== Danio rerio pon3.2, Paraoxonase ==

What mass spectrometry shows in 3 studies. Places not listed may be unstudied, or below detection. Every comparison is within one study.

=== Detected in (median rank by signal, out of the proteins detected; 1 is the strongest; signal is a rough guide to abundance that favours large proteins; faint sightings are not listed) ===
- embryo [rank 410 of 3800 (1 study)]
- endothelial cells [rank 590 of 2000 (1 study)]
- atrium [rank 2500 of 5300 (1 study)]
- ventricle [rank 2600 of 5000 (1 study)]